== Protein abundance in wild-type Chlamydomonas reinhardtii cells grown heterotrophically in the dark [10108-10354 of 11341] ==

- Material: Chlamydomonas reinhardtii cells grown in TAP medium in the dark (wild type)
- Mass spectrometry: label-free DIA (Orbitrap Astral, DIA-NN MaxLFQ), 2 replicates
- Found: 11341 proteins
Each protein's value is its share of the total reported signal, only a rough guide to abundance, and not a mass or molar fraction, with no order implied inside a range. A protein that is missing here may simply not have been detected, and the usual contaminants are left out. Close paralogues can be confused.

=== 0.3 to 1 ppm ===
gene_or_accession	protein_name
CHLRE_01g027250v5	CCZ1/INTU/HSP4 first Longin domain-containing protein
CHLRE_02g117350v5	Tubulin--tyrosine ligase-like protein 9
Cre17.g802095_4532.1.p	

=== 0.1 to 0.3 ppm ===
gene_name	description
CHLRE_01g000500v5	Nucleotide-diphospho-sugar transferase domain-containing protein
CHLRE_01g005100v5	Uncharacterized protein
CHLRE_01g010350v5	lipoyl(octanoyl) transferase
CHLRE_01g013050v5	F-box domain-containing protein
CHLRE_01g014150v5	Protein DETOXIFICATION
CHLRE_01g014250v5	Uncharacterized protein
CHLRE_01g015300v5	Uncharacterized protein
CHLRE_01g016001v5	Uncharacterized protein
CHLRE_01g019700v5	Right handed beta helix domain-containing protein
CHLRE_01g021000v5	Biogenesis of lysosome-related organelles complex 1 subunit 1
CHLRE_01g028300v5	Uncharacterized protein
CHLRE_01g030900v5	AMP-dependent synthetase/ligase domain-containing protein
CHLRE_01g041300v5	Dol-P-Glc:Glc(2)Man(9)GlcNAc(2)-PP-Dol alpha-1,2-glucosyltransferase
CHLRE_01g046052v5	Protein kinase domain-containing protein
CHLRE_02g074350v5	Uncharacterized protein
CHLRE_02g076850v5	Uncharacterized protein
CHLRE_02g078050v5	EF-hand domain-containing protein
CHLRE_02g078450v5	Uncharacterized protein
CHLRE_02g084500v5	phytol kinase
CHLRE_02g089311v5	Acid phosphatase
CHLRE_02g089350v5	Uncharacterized protein
CHLRE_02g089608v5	Regulator of telomere elongation helicase 1 homolog
CHLRE_02g090689v5	Wax synthase domain-containing protein
CHLRE_02g093401v5	MYND-type domain-containing protein
CHLRE_02g095073v5	Uncharacterized protein
CHLRE_02g097100v5	Glycosyltransferase family 92 protein
CHLRE_02g098350v5	Multicopper oxidase
CHLRE_02g100600v5	Uncharacterized protein
CHLRE_02g110100v5	EF-hand domain-containing protein
CHLRE_02g110850v5	Protein kinase domain-containing protein
CHLRE_02g113450v5	Uncharacterized protein
CHLRE_02g114150v5	Uncharacterized protein
CHLRE_02g119650v5	Uncharacterized protein
CHLRE_02g143527v5	Uncharacterized protein
CHLRE_02g144252v5	Ion transport domain-containing protein
CHLRE_03g152550v5	NACHT domain-containing protein
CHLRE_03g154900v5	C3H1-type domain-containing protein
CHLRE_03g156000v5	Uncharacterized protein
CHLRE_03g179250v5	Uncharacterized protein
CHLRE_03g180900v5	Uncharacterized protein
CHLRE_03g182400v5	S-acyltransferase
CHLRE_03g184000v5	Uncharacterized protein
CHLRE_03g186850v5	Uncharacterized protein
CHLRE_03g190650v5	Uncharacterized protein
CHLRE_03g191350v5	ABC transporter domain-containing protein
CHLRE_03g191700v5	Uncharacterized protein
CHLRE_03g194900v5	Guanylate cyclase domain-containing protein
CHLRE_03g195000v5	Uncharacterized protein
CHLRE_03g198750v5	DNA-directed DNA polymerase
CHLRE_03g200750v5	DNA (cytosine-5-)-methyltransferase
CHLRE_03g205150v5	Uncharacterized protein
CHLRE_03g205428v5	Uncharacterized protein
CHLRE_03g206369v5	Protein kinase domain-containing protein
CHLRE_03g207750v5	Guanylate cyclase domain-containing protein
CHLRE_04g212050v5	FHA domain-containing protein
CHLRE_04g215900v5	Tyrosine-protein kinase ephrin type A/B receptor-like domain-containing protein
CHLRE_04g217500v5	Inosine/uridine-preferring nucleoside hydrolase domain-containing protein
CHLRE_04g217905v5	AB hydrolase-1 domain-containing protein
CHLRE_04g217906v5	Protein SYS1 homolog
CHLRE_04g220100v5	MYND-type domain-containing protein
CHLRE_04g227550v5	Uncharacterized protein
CHLRE_04g228750v5	Uncharacterized protein
CHLRE_05g230800v5	CW-type domain-containing protein
CHLRE_05g234653v5	Fe2OG dioxygenase domain-containing protein
CHLRE_05g236700v5	Uncharacterized protein
CHLRE_05g237750v5	Uncharacterized protein
CHLRE_05g240400v5	O-methyltransferase C-terminal domain-containing protein
CHLRE_05g243452v5	Uncharacterized protein
CHLRE_06g250050v5	Uncharacterized protein
CHLRE_06g260050v5	Lon N-terminal domain-containing protein
CHLRE_06g274450v5	SET domain-containing protein
CHLRE_06g275500v5	AP2/ERF domain-containing protein
CHLRE_06g278089v5	Uncharacterized protein
CHLRE_06g278131v5	MATH domain-containing protein
CHLRE_06g278248v5	phytol kinase
CHLRE_06g281000v5	SET domain-containing protein
CHLRE_06g281563v5	J domain-containing protein
CHLRE_06g282700v5	BTB domain-containing protein
CHLRE_06g284300v5	Uncharacterized protein
CHLRE_06g291500v5	RWP-RK domain-containing protein
CHLRE_06g297900v5	Uncharacterized protein
CHLRE_06g302950v5	Peptidase M11 gametolysin domain-containing protein
CHLRE_06g303000v5	F-box domain-containing protein
CHLRE_06g305251v5	Uncharacterized protein
CHLRE_06g311800v5	Steroid 5-alpha reductase C-terminal domain-containing protein
CHLRE_07g313750v5	MYND-type domain-containing protein
CHLRE_07g313900v5	Uncharacterized protein
CHLRE_07g320200v5	Uncharacterized protein
CHLRE_07g327300v5	Cilium assembly protein DZIP1 N-terminal domain-containing protein
CHLRE_07g328000v5	Uncharacterized protein
CHLRE_07g333000v5	Uncharacterized protein
CHLRE_07g335500v5	MYND-type domain-containing protein
CHLRE_07g339900v5	Uncharacterized protein
CHLRE_07g343050v5	Uncharacterized protein
CHLRE_07g343800v5	Uncharacterized protein
CHLRE_07g348040v5	Uncharacterized protein
CHLRE_07g348450v5	Protein kinase domain-containing protein
CHLRE_07g349000v5	Protein kinase domain-containing protein
CHLRE_07g349650v5	Wax synthase domain-containing protein
CHLRE_08g358578v5	Uncharacterized protein
CHLRE_08g359900v5	Protein kinase domain-containing protein
CHLRE_08g360001v5	Pherophorin domain-containing protein
CHLRE_08g361350v5	NYN domain-containing protein
CHLRE_08g361551v5	O-fucosyltransferase family protein
CHLRE_08g366850v5	Uncharacterized protein
CHLRE_08g373878v5	Uncharacterized protein
CHLRE_09g386131v5	Exostosin GT47 domain-containing protein
CHLRE_09g386759v5	Uncharacterized protein
CHLRE_09g389500v5	Uncharacterized protein
CHLRE_09g390171v5	Protein kinase domain-containing protein
CHLRE_09g390250v5	Uncharacterized protein
CHLRE_09g391000v5	Glycosyl transferase CAP10 domain-containing protein
CHLRE_09g391700v5	Uncharacterized protein
CHLRE_09g393395v5	Zeta toxin domain-containing protein
CHLRE_09g393850v5	Protein kinase domain-containing protein
CHLRE_09g395806v5	FAD-binding domain-containing protein
CHLRE_09g396846v5	Uncharacterized protein
CHLRE_09g398400v5	Ion transport domain-containing protein
CHLRE_09g398919v5	Uncharacterized protein
CHLRE_09g399908v5	Uncharacterized protein
CHLRE_09g401626v5	phytol kinase
CHLRE_09g402900v5	Uncharacterized protein
CHLRE_09g408051v5	Uncharacterized protein
CHLRE_09g414600v5	Uncharacterized protein
CHLRE_10g418300v5	Nucleotide-diphospho-sugar transferase domain-containing protein
CHLRE_10g420450v5	EF-hand domain-containing protein
CHLRE_10g421450v5	SANT domain-containing protein
CHLRE_10g421900v5	SRCR domain-containing protein
CHLRE_10g424050v5	Uncharacterized protein
CHLRE_10g429400v5	Uncharacterized protein
CHLRE_10g430800v5	ABC1 atypical kinase-like domain-containing protein
CHLRE_10g432100v5	Uncharacterized protein
CHLRE_10g442750v5	Uncharacterized protein
CHLRE_10g444600v5	Uncharacterized protein
CHLRE_10g447400v5	Uncharacterized protein
CHLRE_10g451150v5	Uncharacterized protein
CHLRE_10g452400v5	Uncharacterized protein
CHLRE_10g455900v5	Uncharacterized protein
CHLRE_10g458250v5	Uncharacterized protein
CHLRE_10g459550v5	B9 domain-containing protein 2
CHLRE_10g463750v5	Guanylate cyclase domain-containing protein
CHLRE_11g467581v5	GATA-type domain-containing protein
CHLRE_11g467680v5	Endonuclease/exonuclease/phosphatase domain-containing protein
CHLRE_11g467735v5	Sulfotransferase
CHLRE_11g468353v5	Ion transport domain-containing protein
CHLRE_11g468383v5	Uncharacterized protein
CHLRE_11g468900v5	Uncharacterized protein
CHLRE_11g475500v5	Uncharacterized protein
CHLRE_11g483100v5	Protein kinase domain-containing protein
CHLRE_12g484950v5	Uncharacterized protein
CHLRE_12g487350v5	Centrosomal protein of 19 kDa
CHLRE_12g493200v5	Uncharacterized protein
CHLRE_12g493700v5	FAD-binding domain-containing protein
CHLRE_12g496550v5	Uncharacterized protein
CHLRE_12g513350v5	Tyrosine-protein kinase ephrin type A/B receptor-like domain-containing protein
CHLRE_12g515900v5	BRCT domain-containing protein
CHLRE_12g521851v5	HPP transmembrane region domain-containing protein
CHLRE_12g525400v5	Protein kinase domain-containing protein
CHLRE_12g531050v5	Uncharacterized protein
CHLRE_12g535500v5	RRM domain-containing protein
CHLRE_12g535600v5	J domain-containing protein
CHLRE_12g535800v5	SAM domain-containing protein
CHLRE_12g542900v5	Protein kinase domain-containing protein
CHLRE_12g553300v5	Protein kinase domain-containing protein
CHLRE_12g553900v5	Cyclic nucleotide-binding domain-containing protein
CHLRE_12g556950v5	TATA box-binding protein-associated factor RNA polymerase I subunit B
CHLRE_12g559400v5	Phosphodiesterase
CHLRE_13g563550v5	C2 domain-containing protein
CHLRE_13g567327v5	Uncharacterized protein
CHLRE_13g569150v5	Uncharacterized protein
CHLRE_13g570450v5	Uncharacterized protein
CHLRE_13g574250v5	Protein kinase domain-containing protein
CHLRE_13g575101v5	Protein kinase domain-containing protein
CHLRE_13g579050v5	Uncharacterized protein
CHLRE_13g581801v5	RWD domain-containing protein
CHLRE_13g585950v5	Uncharacterized protein
CHLRE_13g589600v5	F-box domain-containing protein
CHLRE_13g591700v5	Tubulin--tyrosine ligase-like protein 5
CHLRE_13g602550v5	Uncharacterized protein
CHLRE_13g602901v5	GTP 3',8-cyclase
CHLRE_13g603176v5	Flavin-containing monooxygenase
CHLRE_13g605368v5	Uncharacterized protein
CHLRE_14g612850v5	U-box domain-containing protein
CHLRE_14g616550v5	Guanylate cyclase domain-containing protein
CHLRE_14g617150v5	Membrane bound O-acyl transferase
CHLRE_14g620500v5	Uncharacterized protein
CHLRE_14g620951v5	Uncharacterized protein
CHLRE_14g628900v5	Uncharacterized protein
CHLRE_14g630450v5	Uncharacterized protein
CHLRE_14g630700v5	Tyrosine-protein kinase ephrin type A/B receptor-like domain-containing protein
CHLRE_14g631145v5	WSC domain-containing protein
CHLRE_15g636700v5	Uncharacterized protein
CHLRE_15g640901v5	Uncharacterized protein
CHLRE_16g648400v5	Uncharacterized protein
CHLRE_16g649150v5	RING-type domain-containing protein
CHLRE_16g655950v5	Uncharacterized protein
CHLRE_16g658850v5	Mitochondrial carrier protein
CHLRE_16g661500v5	Peptidase S1 domain-containing protein
CHLRE_16g665950v5	Probable DNA helicase MCM8
CHLRE_16g670754v5	Cyclic nucleotide-binding domain-containing protein
CHLRE_16g675150v5	Protein kinase domain-containing protein
CHLRE_16g675413v5	Uncharacterized protein
CHLRE_16g678350v5	EF-hand domain-containing protein
CHLRE_16g684000v5	WLM domain-containing protein
CHLRE_16g684939v5	Uncharacterized protein
CHLRE_16g687750v5	Glycosyl transferase CAP10 domain-containing protein
CHLRE_16g688863v5	F-box domain-containing protein
CHLRE_16g690900v5	Peptidase S54 rhomboid domain-containing protein
CHLRE_16g694550v5	Protein kinase domain-containing protein
CHLRE_16g695350v5	Myb-like domain-containing protein
CHLRE_16g695650v5	Uncharacterized protein
CHLRE_17g700650v5	GPR1/FUN34/yaaH family protein
CHLRE_17g700900v5	Uncharacterized protein
CHLRE_17g704950v5	Centrosomal protein of 70 kDa
CHLRE_17g705600v5	Fatty acid desaturase domain-containing protein
CHLRE_17g705700v5	PUA domain-containing protein
CHLRE_17g706550v5	Uncharacterized protein
CHLRE_17g710750v5	Uncharacterized protein
CHLRE_17g715421v5	Uncharacterized protein
CHLRE_17g715850v5	Uncharacterized protein
CHLRE_17g716350v5	Glycosyl transferase CAP10 domain-containing protein
CHLRE_17g716950v5	Uncharacterized protein
CHLRE_17g718550v5	Uncharacterized protein
CHLRE_17g721350v5	glutathione transferase
CHLRE_17g721400v5	Uncharacterized protein
CHLRE_17g723050v5	indole-3-pyruvate monooxygenase
CHLRE_17g732650v5	BEACH domain-containing protein
CHLRE_17g733208v5	RRM domain-containing protein
CHLRE_17g740430v5	Major facilitator superfamily (MFS) profile domain-containing protein
CHLRE_17g741750v5	Uncharacterized protein
CHLRE_24g755797v5	SET domain-containing protein
CHLRE_43g760547v5	Uncharacterized protein
Cre01.g800143_4532.1.p	
Cre02.g102500_4532.1.p	
Cre06.g800644_4532.1.p	
Cre06.g800708_4532.1.p	
Cre06.g800741_4532.1.p	
Cre08.g800884_4532.1.p	
Cre12.g801381_4532.1.p	
Cre16.g801883_4532.1.p	
Cre16.g801904_4532.1.p	
Cre45.g802230_4532.1.p	
CreCp.g802292_4532.1.p	
SULTR2	Proton/sulfate cotransporter 2